Immunoglobulin-binding protein 1b (Igbp1b) in Mus musculus

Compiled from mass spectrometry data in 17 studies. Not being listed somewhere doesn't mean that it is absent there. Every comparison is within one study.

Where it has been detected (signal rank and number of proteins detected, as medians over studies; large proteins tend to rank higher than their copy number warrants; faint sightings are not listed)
sperm — no. 670 of 4200 (3 studies, 560 to 1300)
round spermatids — no. 1700 of 6100 (2 studies, 1600 to 1800)
primary neurons — no. 2200 of 9200 (1 study)
testis — no. 2500 of 5500 (6 studies, 1900 to 5100)
NIH-3T3 cells — no. 3000 of 6200 (2 studies, 1400 to 4500)
retina — no. 3900 of 7300 (1 study)

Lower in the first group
testis of 11-month-old male mice | human aromatase overexpression (AROM+) vs wild type | 1.7× (n=3)

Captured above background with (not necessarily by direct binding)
biotin-phenol proximity-labeled streptavidin pull-downs from AAV-infected primary mouse cortical neurons | APEX2-CDK3 proximity labeling vs control AAV | quantified only in APEX2-CDK3 (n=3)
streptavidin pull-downs of TurboID-biotinylated proteins from hippocampus-cortex of adult C57BL/6J mice expressing TurboID in neurons after 5 days of biotin in drinking water | BIN1 isoform 1-TurboID vs cytosolic TurboID proximity labeling | 2.1× (n=9)